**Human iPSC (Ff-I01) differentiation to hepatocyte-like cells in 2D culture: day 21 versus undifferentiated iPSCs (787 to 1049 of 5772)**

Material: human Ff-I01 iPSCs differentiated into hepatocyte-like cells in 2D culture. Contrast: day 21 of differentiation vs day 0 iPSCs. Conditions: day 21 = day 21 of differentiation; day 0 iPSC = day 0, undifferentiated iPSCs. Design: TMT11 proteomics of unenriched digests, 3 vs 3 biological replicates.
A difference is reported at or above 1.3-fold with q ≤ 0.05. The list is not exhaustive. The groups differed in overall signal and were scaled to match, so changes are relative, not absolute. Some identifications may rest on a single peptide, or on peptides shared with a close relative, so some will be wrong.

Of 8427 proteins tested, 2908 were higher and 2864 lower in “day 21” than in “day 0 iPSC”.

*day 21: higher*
{"Gene name": "SOWAHB", "Protein": "Ankyrin repeat domain-containing protein SOWAHB", "Factor": "11×"}
{"Gene name": "COL4A1", "Protein": "Collagen alpha-1(IV) chain", "Factor": "11×"}
{"Gene name": "GPRC5C", "Protein": "G-protein coupled receptor family C group 5 member C", "Factor": "11×"}
{"Gene name": "SLC1A4", "Protein": "Neutral amino acid transporter A", "Factor": "11×"}
{"Gene name": "SLC7A7", "Protein": "Y+L amino acid transporter 1", "Factor": "11×"}
{"Gene name": "DAP", "Protein": "Death-associated protein 1", "Factor": "11×"}
{"Gene name": "ACOT1", "Protein": "Acyl-coenzyme A thioesterase 1", "Factor": "11×"}
{"Gene name": "TGOLN2", "Protein": "Trans-Golgi network integral membrane protein 2", "Factor": "11×"}
{"Gene name": "PARP9", "Protein": "Protein mono-ADP-ribosyltransferase PARP9", "Factor": "11×"}
{"Gene name": "PID1", "Protein": "PTB-containing, cubilin and LRP1-interacting protein", "Factor": "11×"}
{"Gene name": "LRRC59", "Protein": "Leucine-rich repeat-containing protein 59", "Factor": "11×"}
{"Gene name": "MYDGF", "Protein": "Myeloid-derived growth factor", "Factor": "11×"}
{"Gene name": "SEC22B", "Protein": "Vesicle-trafficking protein SEC22b", "Factor": "11×"}
{"Gene name": "COMT", "Protein": "Catechol O-methyltransferase", "Factor": "11×"}
{"Gene name": "GLUD2", "Protein": "Glutamate dehydrogenase 2, mitochondrial", "Factor": "11×"}
{"Gene name": "TMEM263", "Protein": "Transmembrane protein 263", "Factor": "11×"}
{"Gene name": "PEG10", "Protein": "Retrotransposon-derived protein PEG10", "Factor": "11×"}
{"Gene name": "SCAMP2", "Protein": "Secretory carrier-associated membrane protein 2", "Factor": "10×"}
{"Gene name": "GBA1", "Protein": "Lysosomal acid glucosylceramidase", "Factor": "10×"}
{"Gene name": "HM13", "Protein": "Signal peptide peptidase", "Factor": "10×"}
{"Gene name": "CRYL1", "Protein": "Lambda-crystallin homolog", "Factor": "10×"}
{"Gene name": "LIPA", "Protein": "Lysosomal acid lipase/cholesteryl ester hydrolase", "Factor": "10×"}
{"Gene name": "STIM1", "Protein": "Stromal interaction molecule 1", "Factor": "10×"}
{"Gene name": "RHOF", "Protein": "Rho-related GTP-binding protein RhoF", "Factor": "10×"}
{"Gene name": "CTSE", "Protein": "Cathepsin E", "Factor": "10×"}
{"Gene name": "NDRG1", "Protein": "Protein NDRG1", "Factor": "10×"}
{"Gene name": "TMEM63A", "Protein": "Mechanosensitive cation channel TMEM63A", "Factor": "10×"}
{"Gene name": "ABHD5", "Protein": "1-acylglycerol-3-phosphate O-acyltransferase ABHD5", "Factor": "10×"}
{"Gene name": "SPR", "Protein": "Sepiapterin reductase", "Factor": "10×"}
{"Gene name": "LACTB", "Protein": "Serine beta-lactamase-like protein LACTB, mitochondrial", "Factor": "10×"}
{"Gene name": "APOC4-APOC2", "Protein": "Apolipoprotein C-II", "Factor": "10×"}
{"Gene name": "EFHD1", "Protein": "EF-hand domain-containing protein D1", "Factor": "10×"}
{"Gene name": "ARRB1", "Protein": "Beta-arrestin-1", "Factor": "10×"}
{"Gene name": "RPN2", "Protein": "Dolichyl-diphosphooligosaccharide--protein glycosyltransferase subunit 2", "Factor": "10×"}
{"Gene name": "FUCA2", "Protein": "Plasma alpha-L-fucosidase", "Factor": "10×"}
{"Gene name": "LNP", "Protein": "Protein lunapark", "Factor": "10×"}
{"Gene name": "MROH1", "Protein": "Maestro heat-like repeat-containing protein family member 1", "Factor": "10×"}
{"Gene name": "FMO4", "Protein": "Dimethylaniline monooxygenase [N-oxide-forming] 4", "Factor": "10×"}
{"Gene name": "CNTRL", "Protein": "Centriolin", "Factor": "10×"}
{"Gene name": "GNG12", "Protein": "Guanine nucleotide-binding protein G(I)/G(S)/G(O) subunit gamma-12", "Factor": "10×"}
{"Gene name": "LRP10", "Protein": "Low-density lipoprotein receptor-related protein 10", "Factor": "10×"}
{"Gene name": "RER1", "Protein": "Protein RER1", "Factor": "10×"}
{"Gene name": "ALDH3A2", "Protein": "Aldehyde dehydrogenase family 3 member A2", "Factor": "10×"}
{"Gene name": "ACSS3", "Protein": "Acyl-CoA synthetase short-chain family member 3, mitochondrial", "Factor": "10×"}
{"Gene name": "HERPUD1", "Protein": "Homocysteine-responsive endoplasmic reticulum-resident ubiquitin-like domain member 1 protein", "Factor": "10×"}
{"Gene name": "SYVN1", "Protein": "E3 ubiquitin-protein ligase synoviolin", "Factor": "9.9×"}
{"Gene name": "SDHAF1", "Protein": "Succinate dehydrogenase assembly factor 1, mitochondrial", "Factor": "9.9×"}
{"Gene name": "SNTB1", "Protein": "Beta-1-syntrophin", "Factor": "9.9×"}
{"Gene name": "SYNGR1", "Protein": "Synaptogyrin-1", "Factor": "9.9×"}
{"Gene name": "ARLN", "Protein": "Sarcoplasmic/endoplasmic reticulum calcium ATPase regulator ARLN", "Factor": "9.9×"}
{"Gene name": "ABCC10", "Protein": "ATP-binding cassette sub-family C member 10", "Factor": "9.9×"}
{"Gene name": "UCC1", "Protein": "Mammalian ependymin-related protein 1", "Factor": "9.8×"}
{"Gene name": "SLC36A1", "Protein": "Proton-coupled amino acid transporter 1", "Factor": "9.8×"}
{"Gene name": "HEXA", "Protein": "Beta-hexosaminidase subunit alpha", "Factor": "9.8×"}
{"Gene name": "SLC25A16", "Protein": "Solute carrier family 25 member 16", "Factor": "9.8×"}
{"Gene name": "SPINT1", "Protein": "Kunitz-type protease inhibitor 1", "Factor": "9.8×"}
{"Gene name": "HEXB", "Protein": "Beta-hexosaminidase subunit beta", "Factor": "9.8×"}
{"Gene name": "SPINT1", "Protein": "Kunitz-type protease inhibitor 1", "Factor": "9.7×"}
{"Gene name": "ACOT2", "Protein": "Acyl-coenzyme A thioesterase 2, mitochondrial", "Factor": "9.7×"}
{"Gene name": "PLCD3", "Protein": "1-phosphatidylinositol 4,5-bisphosphate phosphodiesterase delta-3", "Factor": "9.7×"}
{"Gene name": "APOE", "Protein": "Apolipoprotein E", "Factor": "9.7×"}
{"Gene name": "DECR2", "Protein": "Peroxisomal 2,4-dienoyl-CoA reductase", "Factor": "9.7×"}
{"Gene name": "CCDC126", "Protein": "Coiled-coil domain-containing protein 126", "Factor": "9.6×"}
{"Gene name": "IER3IP1", "Protein": "Immediate early response 3-interacting protein 1", "Factor": "9.6×"}
{"Gene name": "TMED5", "Protein": "Transmembrane emp24 domain-containing protein 5", "Factor": "9.6×"}
{"Gene name": "GM2A", "Protein": "Ganglioside GM2 activator", "Factor": "9.6×"}
{"Gene name": "GPATCH3", "Protein": "G patch domain-containing protein 3", "Factor": "9.6×"}
{"Gene name": "SLC16A3", "Protein": "Monocarboxylate transporter 4", "Factor": "9.5×"}
{"Gene name": "DERL1", "Protein": "Derlin-1", "Factor": "9.5×"}
{"Gene name": "DSC2", "Protein": "Desmocollin-2", "Factor": "9.5×"}
{"Gene name": "DHCR24", "Protein": "Delta(24)-sterol reductase", "Factor": "9.5×"}
{"Gene name": "TEX264", "Protein": "Testis-expressed protein 264", "Factor": "9.5×"}
{"Gene name": "HNF1A", "Protein": "Hepatocyte nuclear factor 1-alpha", "Factor": "9.5×"}
{"Gene name": "PDLIM2", "Protein": "PDZ and LIM domain protein 2", "Factor": "9.4×"}
{"Gene name": "KANK4", "Protein": "KN motif and ankyrin repeat domain-containing protein 4", "Factor": "9.4×"}
{"Gene name": "PRSS23", "Protein": "Serine protease 23", "Factor": "9.4×"}
{"Gene name": "SLC22A3", "Protein": "Solute carrier family 22 member 3", "Factor": "9.4×"}
{"Gene name": "SLC25A1", "Protein": "Tricarboxylate transport protein, mitochondrial", "Factor": "9.4×"}
{"Gene name": "MCEE", "Protein": "Methylmalonyl-CoA epimerase, mitochondrial", "Factor": "9.4×"}
{"Gene name": "SETD7", "Protein": "Histone-lysine N-methyltransferase SETD7", "Factor": "9.4×"}
{"Gene name": "HAAO", "Protein": "3-hydroxyanthranilate 3,4-dioxygenase", "Factor": "9.3×"}
{"Gene name": "ECHS1", "Protein": "Enoyl-CoA hydratase, mitochondrial", "Factor": "9.3×"}
{"Gene name": "SCD", "Protein": "Stearoyl-CoA desaturase", "Factor": "9.3×"}
{"Gene name": "ERGIC1", "Protein": "Endoplasmic reticulum-Golgi intermediate compartment protein 1", "Factor": "9.3×"}
{"Gene name": "LAD1", "Protein": "Ladinin-1", "Factor": "9.2×"}
{"Gene name": "PLEC", "Protein": "Plectin", "Factor": "9.2×"}
{"Gene name": "CTSD", "Protein": "Cathepsin D", "Factor": "9.2×"}
{"Gene name": "CTSZ", "Protein": "Cathepsin Z", "Factor": "9.2×"}
{"Gene name": "SARG", "Protein": "Specifically androgen-regulated gene protein", "Factor": "9.2×"}
{"Gene name": "RAB17", "Protein": "Ras-related protein Rab-17", "Factor": "9.1×"}
{"Gene name": "THEM6", "Protein": "Protein THEM6", "Factor": "9.1×"}
{"Gene name": "MAN1A2", "Protein": "Mannosyl-oligosaccharide 1,2-alpha-mannosidase IB", "Factor": "9.1×"}
{"Gene name": "SEC62", "Protein": "Translocation protein SEC62", "Factor": "9.1×"}
{"Gene name": "SLC47A1", "Protein": "Multidrug and toxin extrusion protein 1", "Factor": "9.1×"}
{"Gene name": "ZNF800", "Protein": "Zinc finger protein 800", "Factor": "9×"}
{"Gene name": "MICAL2", "Protein": "[F-actin]-monooxygenase MICAL2", "Factor": "9×"}
{"Gene name": "DDOST", "Protein": "Dolichyl-diphosphooligosaccharide--protein glycosyltransferase 48 kDa subunit", "Factor": "9×"}
{"Gene name": "CCDC110", "Protein": "Coiled-coil domain-containing protein 110", "Factor": "9×"}
{"Gene name": "AKR1B10", "Protein": "Aldo-keto reductase family 1 member B10", "Factor": "9×"}
{"Gene name": "SUCLG1", "Protein": "Succinate--CoA ligase [ADP/GDP-forming] subunit alpha, mitochondrial", "Factor": "9×"}
{"Gene name": "SCP2", "Protein": "Sterol carrier protein 2", "Factor": "9×"}
{"Gene name": "LYSMD3", "Protein": "LysM and putative peptidoglycan-binding domain-containing protein 3", "Factor": "9×"}
{"Gene name": "TBC1D10A", "Protein": "TBC1 domain family member 10A", "Factor": "8.9×"}
{"Gene name": "NEB", "Protein": "Nebulin", "Factor": "8.9×"}
{"Gene name": "SLC29A3", "Protein": "Equilibrative nucleoside transporter 3", "Factor": "8.9×"}
{"Gene name": "ABCD3", "Protein": "ATP-binding cassette sub-family D member 3", "Factor": "8.9×"}
{"Gene name": "CD63", "Protein": "Tetraspanin", "Factor": "8.9×"}
{"Gene name": "ARL15", "Protein": "ADP-ribosylation factor-like protein 15", "Factor": "8.8×"}
{"Gene name": "ACSF2", "Protein": "Medium-chain acyl-CoA ligase ACSF2, mitochondrial", "Factor": "8.8×"}
{"Gene name": "TMEM51", "Protein": "Transmembrane protein 51", "Factor": "8.8×"}
{"Gene name": "ARG1", "Protein": "Arginase-1", "Factor": "8.8×"}
{"Gene name": "KRT18", "Protein": "Keratin, type I cytoskeletal 18", "Factor": "8.8×"}
{"Gene name": "CORO2A", "Protein": "Coronin-2A", "Factor": "8.8×"}
{"Gene name": "ATP9A", "Protein": "Probable phospholipid-transporting ATPase IIA", "Factor": "8.8×"}
{"Gene name": "GPX7", "Protein": "Glutathione peroxidase 7", "Factor": "8.8×"}
{"Gene name": "SEC61G", "Protein": "Protein transport protein Sec61 subunit gamma", "Factor": "8.8×"}
{"Gene name": "ACAT1", "Protein": "Acetyl-CoA acetyltransferase, mitochondrial", "Factor": "8.8×"}
{"Gene name": "SEC61A1", "Protein": "Protein transport protein Sec61 subunit alpha isoform 1", "Factor": "8.7×"}
{"Gene name": "MYOF", "Protein": "Myoferlin", "Factor": "8.7×"}
{"Gene name": "SLC27A3", "Protein": "Long-chain fatty acid transport protein 3", "Factor": "8.7×"}
{"Gene name": "KLK6", "Protein": "Kallikrein-6", "Factor": "8.7×"}
{"Gene name": "ALDH1L1", "Protein": "Cytosolic 10-formyltetrahydrofolate dehydrogenase", "Factor": "8.7×"}
{"Gene name": "NSDHL", "Protein": "Sterol-4-alpha-carboxylate 3-dehydrogenase, decarboxylating", "Factor": "8.7×"}
{"Gene name": "IDUA", "Protein": "Alpha-L-iduronidase", "Factor": "8.7×"}
{"Gene name": "CTAGE5", "Protein": "cTAGE family member 5", "Factor": "8.7×"}
{"Gene name": "PROX1", "Protein": "Prospero homeobox protein 1", "Factor": "8.7×"}
{"Gene name": "SEL1L", "Protein": "Protein sel-1 homolog 1", "Factor": "8.7×"}
{"Gene name": "ITFG1", "Protein": "T-cell immunomodulatory protein", "Factor": "8.7×"}
{"Gene name": "SEC11C", "Protein": "Signal peptidase complex catalytic subunit SEC11", "Factor": "8.6×"}
{"Gene name": "TIMP3", "Protein": "Metalloproteinase inhibitor 3", "Factor": "8.6×"}
{"Gene name": "MFSD8", "Protein": "Major facilitator superfamily domain-containing protein 8", "Factor": "8.6×"}
{"Gene name": "SEC61B", "Protein": "Protein transport protein Sec61 subunit beta", "Factor": "8.6×"}

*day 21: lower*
{"Gene name": "DTX3", "Description": "Probable E3 ubiquitin-protein ligase DTX3", "Factor": "6×"}
{"Gene name": "TUBAL3", "Description": "Tubulin alpha chain-like 3", "Factor": "6×"}
{"Gene name": "GNG2", "Description": "Guanine nucleotide-binding protein G(I)/G(S)/G(O) subunit gamma-2", "Factor": "6×"}
{"Gene name": "ATXN3", "Description": "Ataxin-3", "Factor": "6×"}
{"Gene name": "ZWINT", "Description": "Outer kinetochore KNL1 complex subunit ZWINT", "Factor": "6×"}
{"Gene name": "ACYP1", "Description": "Acylphosphatase-1", "Factor": "6×"}
{"Gene name": "DHX40", "Description": "Probable ATP-dependent RNA helicase DHX40", "Factor": "6×"}
{"Gene name": "HAUS4", "Description": "HAUS augmin-like complex subunit 4", "Factor": "6×"}
{"Gene name": "STK33", "Description": "Serine/threonine-protein kinase 33", "Factor": "6×"}
{"Gene name": "CROCC", "Description": "Rootletin", "Factor": "6×"}
{"Gene name": "LTA4H", "Description": "Leukotriene A-4 hydrolase", "Factor": "5.9×"}
{"Gene name": "MEMO1", "Description": "Protein MEMO1", "Factor": "5.9×"}
{"Gene name": "SMAD1", "Description": "Mothers against decapentaplegic homolog 1", "Factor": "5.9×"}
{"Gene name": "NT5DC1", "Description": "5'-nucleotidase domain-containing protein 1", "Factor": "5.9×"}
{"Gene name": "TMEM55A", "Description": "Type 2 phosphatidylinositol 4,5-bisphosphate 4-phosphatase", "Factor": "5.9×"}
{"Gene name": "WDR4", "Description": "tRNA (guanine-N(7)-)-methyltransferase non-catalytic subunit WDR4", "Factor": "5.9×"}
{"Gene name": "IFT22", "Description": "Intraflagellar transport protein 22 homolog", "Factor": "5.9×"}
{"Gene name": "SMYD5", "Description": "Protein-lysine N-trimethyltransferase SMYD5", "Factor": "5.9×"}
{"Gene name": "CDK4", "Description": "Cyclin-dependent kinase 4", "Factor": "5.8×"}
{"Gene name": "SALL4", "Description": "Sal-like protein 4", "Factor": "5.8×"}
{"Gene name": "ATXN10", "Description": "Ataxin-10", "Factor": "5.8×"}
{"Gene name": "ADSL", "Description": "Adenylosuccinate lyase", "Factor": "5.8×"}
{"Gene name": "POLD3", "Description": "DNA polymerase delta subunit 3", "Factor": "5.8×"}
{"Gene name": "DNAAF5", "Description": "Dynein axonemal assembly factor 5", "Factor": "5.8×"}
{"Gene name": "INPP5B", "Description": "Type II inositol 1,4,5-trisphosphate 5-phosphatase", "Factor": "5.8×"}
{"Gene name": "USP48", "Description": "Ubiquitin carboxyl-terminal hydrolase 48", "Factor": "5.8×"}
{"Gene name": "MAT2A", "Description": "S-adenosylmethionine synthase isoform type-2", "Factor": "5.8×"}
{"Gene name": "PCNP", "Description": "PEST proteolytic signal-containing nuclear protein", "Factor": "5.8×"}
{"Gene name": "ORC3", "Description": "Origin recognition complex subunit 3", "Factor": "5.8×"}
{"Gene name": "PBK", "Description": "Lymphokine-activated killer T-cell-originated protein kinase", "Factor": "5.8×"}
{"Gene name": "STMN1", "Description": "Stathmin", "Factor": "5.8×"}
{"Gene name": "MIF4GD", "Description": "MIF4G domain-containing protein", "Factor": "5.8×"}
{"Gene name": "IPO9", "Description": "Importin-9", "Factor": "5.7×"}
{"Gene name": "PCM1", "Description": "Pericentriolar material 1 protein", "Factor": "5.7×"}
{"Gene name": "IQCB1", "Description": "IQ calmodulin-binding motif-containing protein 1", "Factor": "5.7×"}
{"Gene name": "FBXO30", "Description": "F-box only protein 30", "Factor": "5.7×"}
{"Gene name": "NCAPH2", "Description": "Condensin-2 complex subunit H2", "Factor": "5.7×"}
{"Gene name": "GTPBP1", "Description": "GTP-binding protein 1", "Factor": "5.7×"}
{"Gene name": "TSR1", "Description": "Pre-rRNA-processing protein TSR1 homolog", "Factor": "5.7×"}
{"Gene name": "FGFR1", "Description": "Fibroblast growth factor receptor 1", "Factor": "5.7×"}
{"Gene name": "RFC4", "Description": "Replication factor C subunit 4", "Factor": "5.7×"}
{"Gene name": "TAF1C", "Description": "TATA box-binding protein-associated factor RNA polymerase I subunit C", "Factor": "5.7×"}
{"Gene name": "WDR19", "Description": "WD repeat-containing protein 19", "Factor": "5.7×"}
{"Gene name": "PRPS2", "Description": "Ribose-phosphate pyrophosphokinase 2", "Factor": "5.7×"}
{"Gene name": "TTC9", "Description": "Tetratricopeptide repeat protein 9A", "Factor": "5.7×"}
{"Gene name": "CENPU", "Description": "Centromere protein U", "Factor": "5.6×"}
{"Gene name": "NAP1L1", "Description": "Nucleosome assembly protein 1-like 1", "Factor": "5.6×"}
{"Gene name": "RANGRF", "Description": "Ran guanine nucleotide release factor", "Factor": "5.6×"}
{"Gene name": "KIF3C", "Description": "Kinesin-like protein", "Factor": "5.6×"}
{"Gene name": "NUDT15", "Description": "Nucleotide triphosphate diphosphatase NUDT15", "Factor": "5.6×"}
{"Gene name": "CBX1", "Description": "Chromobox protein homolog 1", "Factor": "5.6×"}
{"Gene name": "DCPS", "Description": "m7GpppX diphosphatase", "Factor": "5.6×"}
{"Gene name": "CARM1", "Description": "Histone-arginine methyltransferase CARM1", "Factor": "5.6×"}
{"Gene name": "SORCS2", "Description": "VPS10 domain-containing receptor SorCS2", "Factor": "5.5×"}
{"Gene name": "SKP2", "Description": "S-phase kinase-associated protein 2", "Factor": "5.5×"}
{"Gene name": "SP4", "Description": "Transcription factor Sp4", "Factor": "5.5×"}
{"Gene name": "CHRAC1", "Description": "Chromatin accessibility complex protein 1", "Factor": "5.5×"}
{"Gene name": "CAND2", "Description": "Cullin-associated NEDD8-dissociated protein 2", "Factor": "5.5×"}
{"Gene name": "CRABP2", "Description": "Cellular retinoic acid-binding protein 2", "Factor": "5.5×"}
{"Gene name": "GGCT", "Description": "Gamma-glutamylcyclotransferase", "Factor": "5.5×"}
{"Gene name": "IPO5", "Description": "Importin-5", "Factor": "5.5×"}
{"Gene name": "ETAA1", "Description": "Ewing's tumor-associated antigen 1", "Factor": "5.5×"}
{"Gene name": "HAT1", "Description": "Histone acetyltransferase type B catalytic subunit", "Factor": "5.5×"}
{"Gene name": "PKM", "Description": "Pyruvate kinase PKM", "Factor": "5.5×"}
{"Gene name": "THYN1", "Description": "Thymocyte nuclear protein 1", "Factor": "5.5×"}
{"Gene name": "DYNC2LI1", "Description": "Cytoplasmic dynein 2 light intermediate chain 1", "Factor": "5.5×"}
{"Gene name": "MPHOSPH9", "Description": "M-phase phosphoprotein 9", "Factor": "5.5×"}
{"Gene name": "STK4", "Description": "Serine/threonine-protein kinase 4", "Factor": "5.4×"}
{"Gene name": "TTC12", "Description": "Tetratricopeptide repeat protein 12", "Factor": "5.4×"}
{"Gene name": "EXO1", "Description": "Exonuclease 1", "Factor": "5.4×"}
{"Gene name": "RFXAP", "Description": "Regulatory factor X-associated protein", "Factor": "5.4×"}
{"Gene name": "YBX3", "Description": "Y-box-binding protein 3", "Factor": "5.4×"}
{"Gene name": "LGALS1", "Description": "Galectin-1", "Factor": "5.4×"}
{"Gene name": "NDRG4", "Description": "Protein NDRG4", "Factor": "5.4×"}
{"Gene name": "CTPS1", "Description": "CTP synthase 1", "Factor": "5.4×"}
{"Gene name": "TCEA1", "Description": "Transcription elongation factor A protein 1", "Factor": "5.4×"}
{"Gene name": "MDC1", "Description": "Mediator of DNA damage checkpoint protein 1", "Factor": "5.4×"}
{"Gene name": "SMC6", "Description": "Structural maintenance of chromosomes protein 6", "Factor": "5.3×"}
{"Gene name": "CA14", "Description": "Carbonic anhydrase 14", "Factor": "5.3×"}
{"Gene name": "PSAT1", "Description": "Phosphoserine aminotransferase", "Factor": "5.3×"}
{"Gene name": "RBM24", "Description": "RNA-binding protein 38", "Factor": "5.3×"}
{"Gene name": "FAM161A", "Description": "Protein FAM161A", "Factor": "5.3×"}
{"Gene name": "TGIF1", "Description": "Homeobox protein TGIF1", "Factor": "5.3×"}
{"Gene name": "RIC8B", "Description": "Synembryn-B", "Factor": "5.3×"}
{"Gene name": "CENPL", "Description": "Centromere protein L", "Factor": "5.3×"}
{"Gene name": "TERF1", "Description": "Telomeric repeat-binding factor 1", "Factor": "5.3×"}
{"Gene name": "MAT2B", "Description": "Methionine adenosyltransferase 2 subunit beta", "Factor": "5.3×"}
{"Gene name": "UBA2", "Description": "SUMO-activating enzyme subunit 2", "Factor": "5.3×"}
{"Gene name": "GPR75-ASB3", "Description": "Ankyrin repeat and SOCS box protein 3", "Factor": "5.3×"}
{"Gene name": "UBL7", "Description": "Ubiquitin-like protein 7", "Factor": "5.3×"}
{"Gene name": "POU2F1", "Description": "POU domain, class 2, transcription factor 1", "Factor": "5.3×"}
{"Gene name": "NUDC", "Description": "Nuclear migration protein nudC", "Factor": "5.2×"}
{"Gene name": "METTL1", "Description": "tRNA (guanine-N(7)-)-methyltransferase", "Factor": "5.2×"}
{"Gene name": "OGA", "Description": "Protein O-GlcNAcase", "Factor": "5.2×"}
{"Gene name": "MMS22L", "Description": "Protein MMS22-like", "Factor": "5.2×"}
{"Gene name": "UBLCP1", "Description": "Ubiquitin-like domain-containing CTD phosphatase 1", "Factor": "5.2×"}
{"Gene name": "MAP1B", "Description": "Microtubule-associated protein 1B", "Factor": "5.2×"}
{"Gene name": "PPP1R14B", "Description": "Protein phosphatase 1 regulatory subunit 14B", "Factor": "5.2×"}
{"Gene name": "DNAJB5", "Description": "DnaJ homolog subfamily B member 5", "Factor": "5.2×"}
{"Gene name": "ORC2", "Description": "Origin recognition complex subunit 2", "Factor": "5.2×"}
{"Gene name": "ZBED5", "Description": "Zinc finger BED domain-containing protein 5", "Factor": "5.2×"}
{"Gene name": "FAF1", "Description": "FAS-associated factor 1", "Factor": "5.2×"}
{"Gene name": "IFT70A", "Description": "Intraflagellar transport protein 70A", "Factor": "5.2×"}
{"Gene name": "WDR35", "Description": "WD repeat-containing protein 35", "Factor": "5.2×"}
{"Gene name": "RPA3", "Description": "Replication protein A 14 kDa subunit", "Factor": "5.2×"}
{"Gene name": "DCK", "Description": "Deoxycytidine kinase", "Factor": "5.2×"}
{"Gene name": "PSME3", "Description": "Proteasome activator complex subunit 3", "Factor": "5.2×"}
{"Gene name": "SPRY4", "Description": "Protein sprouty homolog 4", "Factor": "5.2×"}
{"Gene name": "CENPX", "Description": "Centromere protein X", "Factor": "5.1×"}
{"Gene name": "NECTIN1", "Description": "Nectin-1", "Factor": "5.1×"}
{"Gene name": "PALD1", "Description": "Paladin", "Factor": "5.1×"}
{"Gene name": "MME", "Description": "Neprilysin", "Factor": "5.1×"}
{"Gene name": "PNO1", "Description": "RNA-binding protein PNO1", "Factor": "5.1×"}
{"Gene name": "RANBP1", "Description": "Ran-specific GTPase-activating protein", "Factor": "5.1×"}
{"Gene name": "ZNF131", "Description": "Zinc finger protein 131", "Factor": "5.1×"}
{"Gene name": "NFYB", "Description": "Nuclear transcription factor Y subunit beta", "Factor": "5.1×"}
{"Gene name": "PSMG4", "Description": "Proteasome assembly chaperone 4", "Factor": "5.1×"}
{"Gene name": "FBXO21", "Description": "F-box only protein 21", "Factor": "5.1×"}
{"Gene name": "MYG1", "Description": "MYG1 exonuclease", "Factor": "5.1×"}
{"Gene name": "HIP1", "Description": "Huntingtin-interacting protein 1", "Factor": "5.1×"}
{"Gene name": "VRK1", "Description": "Serine/threonine-protein kinase VRK1", "Factor": "5.1×"}
{"Gene name": "TRIM71", "Description": "E3 ubiquitin-protein ligase TRIM71", "Factor": "5.1×"}
{"Gene name": "NOPCHAP1", "Description": "NOP protein chaperone 1", "Factor": "5.1×"}
{"Gene name": "CWC27", "Description": "Spliceosome-associated protein CWC27 homolog", "Factor": "5.1×"}
{"Gene name": "GEMIN4", "Description": "Gem-associated protein 4", "Factor": "5.1×"}
{"Gene name": "RBBP7", "Description": "Histone-binding protein RBBP7", "Factor": "5.1×"}
{"Gene name": "BUB1B", "Description": "Mitotic checkpoint serine/threonine-protein kinase BUB1 beta", "Factor": "5×"}
{"Gene name": "KIF14", "Description": "Kinesin-like protein KIF14", "Factor": "5×"}
{"Gene name": "PLXDC2", "Description": "Plexin domain-containing protein 2", "Factor": "5×"}
{"Gene name": "TRMT1", "Description": "tRNA (guanine(26)-N(2))-dimethyltransferase", "Factor": "5×"}
{"Gene name": "CENPF", "Description": "Centromere protein F", "Factor": "5×"}